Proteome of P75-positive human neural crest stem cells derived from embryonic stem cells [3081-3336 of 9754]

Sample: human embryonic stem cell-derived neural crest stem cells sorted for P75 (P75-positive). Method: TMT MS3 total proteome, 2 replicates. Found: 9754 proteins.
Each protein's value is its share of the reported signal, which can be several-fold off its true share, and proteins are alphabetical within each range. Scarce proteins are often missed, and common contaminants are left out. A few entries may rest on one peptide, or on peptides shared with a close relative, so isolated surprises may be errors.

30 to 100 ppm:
* ABHD10 Palmitoyl-protein thioesterase ABHD10, mitochondrial
* ACOT2 Acyl-coenzyme A thioesterase 2, mitochondrial
* ACSS3 Acyl-CoA synthetase short-chain family member 3, mitochondrial
* ADA Adenosine deaminase
* AGO2 Protein argonaute-2
* AGO4 Protein argonaute-4
* AK4 Adenylate kinase 4, mitochondrial
* AKAP17A A-kinase anchor protein 17A
* ALDH5A1 Succinate-semialdehyde dehydrogenase, mitochondrial
* ANAPC2 Anaphase-promoting complex subunit 2
* ANK3 Ankyrin-3
* ANXA11 Annexin A11
* AP1B1 AP-1 complex subunit beta-1
* APOL2 Apolipoprotein L2
* ARFGAP1 ADP-ribosylation factor GTPase-activating protein 1
* ARMCX3 Armadillo repeat-containing X-linked protein 3
* ASAP1 Arf-GAP with SH3 domain, ANK repeat and PH domain-containing protein 1
* ASCC1 Activating signal cointegrator 1 complex subunit 1
* ATAT1 Alpha-tubulin N-acetyltransferase 1
* ATG7 Ubiquitin-like modifier-activating enzyme ATG7
* ATP1A2 Sodium/potassium-transporting ATPase subunit alpha-2
* ATP2C1 Calcium-transporting ATPase type 2C member 1
* ATP5MG ATP synthase F(0) complex subunit g, mitochondrial
* ATXN7L3B Ataxin-7-like protein 3B
* BLVRA Biliverdin reductase A
* BRAF Serine/threonine-protein kinase B-raf
* BRCC3 Lys-63-specific deubiquitinase BRCC36
* CA14 Carbonic anhydrase 14
* CADM1 Cell adhesion molecule 1
* CASP6 Caspase-6
* CC2D1A Coiled-coil and C2 domain-containing protein 1A
* CCDC134 Coiled-coil domain-containing protein 134
* CCDC22 Coiled-coil domain-containing protein 22
* CDK16 Cyclin-dependent kinase 16
* CENPI Centromere protein I
* CHAF1B Chromatin assembly factor 1 subunit B
* CHMP5 Charged multivesicular body protein 5
* CHP1 Calcineurin B homologous protein 1
* CKAP2 Cytoskeleton-associated protein 2
* CLEC16A Protein CLEC16A
* COG1 Conserved oligomeric Golgi complex subunit 1
* COG2 Conserved oligomeric Golgi complex subunit 2
* COG4 Conserved oligomeric Golgi complex subunit 4
* COX6C Cytochrome c oxidase subunit 6C
* CPPED1 Serine/threonine-protein phosphatase CPPED1
* CREB1 Cyclic AMP-responsive element-binding protein 1
* CRELD2 Protein disulfide isomerase CRELD2
* CRIP2 Cysteine-rich protein 2
* CTH Cystathionine gamma-lyase
* CYB5R1 NADH-cytochrome b5 reductase 1
* DCAKD Dephospho-CoA kinase domain-containing protein
* DCTN5 Dynactin subunit 5
* DHX37 Probable ATP-dependent RNA helicase DHX37
* DIAPH2 Protein diaphanous homolog 2
* DYNLRB1 Dynein light chain roadblock-type 1
* EBF4 Transcription factor COE4
* ECE1 Endothelin-converting enzyme 1
* ECI1 Enoyl-CoA delta isomerase 1, mitochondrial
* ECI2 Enoyl-CoA delta isomerase 2
* EHD4 EH domain-containing protein 4
* EI24 Etoposide-induced protein 2.4 homolog
* EIF2B3 Translation initiation factor eIF2B subunit gamma
* EIF2D Eukaryotic translation initiation factor 2D
* EIF4EBP2 Eukaryotic translation initiation factor 4E-binding protein 2
* ELP3 Elongator complex protein 3
* ENO2 Gamma-enolase
* ENOPH1 Enolase-phosphatase E1
* EP300 Histone acetyltransferase p300
* ERAP1 Endoplasmic reticulum aminopeptidase 1
* ERCC6L DNA excision repair protein ERCC-6-like
* ESS2 Splicing factor ESS-2 homolog
* ETHE1 Persulfide dioxygenase ETHE1, mitochondrial
* EXOSC2 Exosome complex component RRP4
* FAHD1 Oxaloacetate tautomerase FAHD1, mitochondrial
* FAM118B Protein FAM118B
* FAM162A Protein FAM162A
* FDXR NADPH:adrenodoxin oxidoreductase, mitochondrial
* FLYWCH2 FLYWCH family member 2
* FOXP4 Forkhead box protein P4
* FYCO1 FYVE and coiled-coil domain-containing protein 1
* FYTTD1 UAP56-interacting factor
* GABARAP Gamma-aminobutyric acid receptor-associated protein
* GATM Glycine amidinotransferase, mitochondrial
* GET4 Golgi to ER traffic protein 4 homolog
* GIPC1 PDZ domain-containing protein GIPC1
* GLIPR2 Golgi-associated plant pathogenesis-related protein 1
* GLS Glutaminase kidney isoform, mitochondrial
* GNE Bifunctional UDP-N-acetylglucosamine 2-epimerase/N-acetylmannosamine kinase
* GOLGA5 Golgin subfamily A member 5
* GPC3 Glypican-3
* GPS2 G protein pathway suppressor 2
* GRB10 Growth factor receptor-bound protein 10
* GTPBP1 GTP-binding protein 1
* GUK1 Guanylate kinase
* H2AC21 Histone H2A type 2-B
* HABP4 Intracellular hyaluronan-binding protein 4
* HAGH Hydroxyacylglutathione hydrolase, mitochondrial
* HDDC2 5'-deoxynucleotidase HDDC2
* HECTD4 Probable E3 ubiquitin-protein ligase HECTD4
* HERC2 E3 ubiquitin-protein ligase HERC2
* HEXIM1 Protein HEXIM1
* HLTF Helicase-like transcription factor
* HMCN1 Hemicentin-1
* HMGN4 High mobility group nucleosome-binding domain-containing protein 4
* HOMER3 Homer protein homolog 3
* HSPA4L Heat shock 70 kDa protein 4L
* INTS14 Integrator complex subunit 14
* ISCU Iron-sulfur cluster assembly enzyme ISCU
* ITGA5 Integrin alpha-5
* KDELR2 ER lumen protein-retaining receptor 2
* KIDINS220 Kinase D-interacting substrate of 220 kDa
* KIF23 Kinesin-like protein KIF23
* KLC2 Kinesin light chain 2
* KPNA6 Importin subunit alpha-7
* LENG8 Leukocyte receptor cluster member 8
* LRRC4B Leucine-rich repeat-containing protein 4B
* LRRFIP2 Leucine-rich repeat flightless-interacting protein 2
* M6PR Cation-dependent mannose-6-phosphate receptor
* MAGT1 Dolichyl-diphosphooligosaccharide--protein glycosyltransferase subunit MAGT1
* MANBA Beta-mannosidase
* MAZ Myc-associated zinc finger protein
* MBOAT7 Membrane-bound acylglycerophosphatidylinositol O-acyltransferase MBOAT7
* MED8 Mediator of RNA polymerase II transcription subunit 8
* MKRN2 E3 ubiquitin-protein ligase makorin-2
* MPI Mannose-6-phosphate isomerase
* MPP2 MAGUK p55 subfamily member 2
* MRI1 Methylthioribose-1-phosphate isomerase
* MRPL20 Large ribosomal subunit protein bL20m
* MRPL21 Large ribosomal subunit protein bL21m
* MRPL28 Large ribosomal subunit protein bL28m
* MRPL57 Large ribosomal subunit protein mL63
* MTCL2 Microtubule cross-linking factor 2
* NAGK N-acetyl-D-glucosamine kinase
* NCBP2 Nuclear cap-binding protein subunit 2
* NCK1 SH2/SH3 adapter protein NCK1
* NDRG3 Protein NDRG3
* NDUFA10 NADH dehydrogenase [ubiquinone] 1 alpha subcomplex subunit 10, mitochondrial
* NDUFA8 NADH dehydrogenase [ubiquinone] 1 alpha subcomplex subunit 8
* NDUFAF4 NADH dehydrogenase [ubiquinone] 1 alpha subcomplex assembly factor 4
* NEXN Nexilin
* NIP7 60S ribosome subunit biogenesis protein NIP7 homolog
* NME4 Nucleoside diphosphate kinase, mitochondrial
* NOB1 RNA-binding protein NOB1
* NOL8 Nucleolar protein 8
* NOS1AP Carboxyl-terminal PDZ ligand of neuronal nitric oxide synthase protein
* NSD2 Histone-lysine N-methyltransferase NSD2
* NSRP1 Nuclear speckle splicing regulatory protein 1
* NUDT16 U8 snoRNA-decapping enzyme
* NUDT4 Diphosphoinositol polyphosphate phosphohydrolase 2
* OTUD7A OTU domain-containing protein 7A
* PDE12 2',5'-phosphodiesterase 12
* PEX19 Peroxisomal biogenesis factor 19
* PHF8 Histone lysine demethylase PHF8
* PHKB Phosphorylase b kinase regulatory subunit beta
* PI4K2A Phosphatidylinositol 4-kinase type 2-alpha
* PI4KA Phosphatidylinositol 4-kinase alpha
* PLOD2 Procollagen-lysine,2-oxoglutarate 5-dioxygenase 2
* PMVK Phosphomevalonate kinase
* PNKP Bifunctional polynucleotide phosphatase/kinase
* PNPLA6 Patatin-like phospholipase domain-containing protein 6
* POLA2 DNA polymerase alpha subunit B
* POLR1E DNA-directed RNA polymerase I subunit RPA49
* POLR2D DNA-directed RNA polymerase II subunit RPB4
* POLR3D DNA-directed RNA polymerase III subunit RPC4
* POU3F3 POU domain, class 3, transcription factor 3
* PPP1CA Serine/threonine-protein phosphatase PP1-alpha catalytic subunit
* PPP2R5E Serine/threonine-protein phosphatase 2A 56 kDa regulatory subunit epsilon isoform
* PPP3CB Serine/threonine-protein phosphatase 2B catalytic subunit beta isoform
* PPP3R1 Calcineurin subunit B type 1
* PPP4R3A Serine/threonine-protein phosphatase 4 regulatory subunit 3A
* PREB Guanine nucleotide-exchange factor SEC12
* PRKCD Protein kinase C delta type
* PRKG1 cGMP-dependent protein kinase 1
* PRKRIP1 PRKR-interacting protein 1
* PRORP Mitochondrial ribonuclease P catalytic subunit
* PRPS2 Ribose-phosphate pyrophosphokinase 2
* PSME3IP1 PSME3-interacting protein
* PSMG2 Proteasome assembly chaperone 2
* PTP4A1 Protein tyrosine phosphatase type IVA 1
* PUM2 Pumilio homolog 2
* PWP1 Periodic tryptophan protein 1 homolog
* PYCR2 Pyrroline-5-carboxylate reductase 2
* RAB22A Ras-related protein Rab-22A
* RAB4B Ras-related protein Rab-4B
* RABGEF1 Rab5 GDP/GTP exchange factor
* RALGAPB Ral GTPase-activating protein subunit beta
* RNF114 E3 ubiquitin-protein ligase RNF114
* RNGTT mRNA-capping enzyme
* RP2 Protein XRP2
* RPS15 Small ribosomal subunit protein uS19
* RUFY3 Protein RUFY3
* S100B Protein S100-B
* SAMHD1 Deoxynucleoside triphosphate triphosphohydrolase SAMHD1
* SAP30BP SAP30-binding protein
* SBNO1 Protein strawberry notch homolog 1
* SEC23B Protein transport protein Sec23B
* SFXN1 Sideroflexin-1
* SIN3B Paired amphipathic helix protein Sin3b
* SLC39A10 Zinc transporter ZIP10
* SMAD4 Mothers against decapentaplegic homolog 4
* SMARCB1 SWI/SNF-related matrix-associated actin-dependent regulator of chromatin subfamily B member 1
* SNX15 Sorting nexin-15
* SOX1 Transcription factor SOX-1
* SPAG7 Sperm-associated antigen 7
* SRSF2 Serine/arginine-rich splicing factor 2
* STIM1 Stromal interaction molecule 1
* STMN2 Stathmin-2
* STX18 Syntaxin-18
* SUPV3L1 ATP-dependent RNA helicase SUPV3L1, mitochondrial
* SYF2 Pre-mRNA-splicing factor SYF2
* TANC1 Protein TANC1
* TARBP2 RISC-loading complex subunit TARBP2
* TBC1D22A TBC1 domain family member 22A
* TCEAL1 Transcription elongation factor A protein-like 1
* TGOLN2 Trans-Golgi network integral membrane protein 2
* THG1L Probable tRNA(His) guanylyltransferase
* TIGAR Fructose-2,6-bisphosphatase TIGAR
* TIMM21 Mitochondrial import inner membrane translocase subunit Tim21
* TLL2 Tolloid-like protein 2
* TMEM165 Putative divalent cation/proton antiporter TMEM165
* TMOD2 Tropomodulin-2
* TRIP10 Cdc42-interacting protein 4
* TRMT6 tRNA (adenine(58)-N(1))-methyltransferase non-catalytic subunit TRM6
* TSFM Elongation factor Ts, mitochondrial
* TTC27 Tetratricopeptide repeat protein 27
* TTF2 Transcription termination factor 2
* TUBG1 Tubulin gamma-1 chain
* TWF2 Twinfilin-2
* UBASH3B Ubiquitin-associated and SH3 domain-containing protein B
* UBQLN1 Ubiquilin-1
* UBR1 E3 ubiquitin-protein ligase UBR1
* UCHL5 Ubiquitin carboxyl-terminal hydrolase isozyme L5
* UHRF2 E3 ubiquitin-protein ligase UHRF2
* UNK RING finger protein unkempt homolog
* UQCC2 Ubiquinol-cytochrome c reductase complex assembly factor 2
* USP36 Ubiquitin carboxyl-terminal hydrolase 36
* UTP4 U3 small nucleolar RNA-associated protein 4 homolog
* VANGL2 Vang-like protein 2
* VAV2 Guanine nucleotide exchange factor VAV2
* VCPIP1 Deubiquitinating protein VCPIP1
* VEZT Vezatin
* VPS11 Vacuolar protein sorting-associated protein 11 homolog
* VPS26B Vacuolar protein sorting-associated protein 26B
* VPS51 Vacuolar protein sorting-associated protein 51 homolog
* VWA8 von Willebrand factor A domain-containing protein 8
* WAC WW domain-containing adapter protein with coiled-coil
* WDR19 WD repeat-containing protein 19
* YTHDC2 3'-5' RNA helicase YTHDC2
* ZC3HAV1 Zinc finger CCCH-type antiviral protein 1
* ZFHX3 Zinc finger homeobox protein 3
* ZFP91 E3 ubiquitin-protein ligase ZFP91
* ZMIZ1 Zinc finger MIZ domain-containing protein 1
* ZNF219 Zinc finger protein 219
* ZNF318 Zinc finger protein 318
* ZNF608 Zinc finger protein 608
* ZNF787 Zinc finger protein 787